Title: ALDOC, Fructose-bisphosphate aldolase, Cavia porcellus

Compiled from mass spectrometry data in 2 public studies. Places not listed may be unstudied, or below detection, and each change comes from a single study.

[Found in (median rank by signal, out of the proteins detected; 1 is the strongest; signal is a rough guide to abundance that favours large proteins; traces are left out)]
retina: no. 8 of 6600 (1 study)
cochlea: no. 97 of 1300 (1 study)
choroid: no. 310 of 6700 (1 study)
sclera: no. 370 of 6100 (1 study)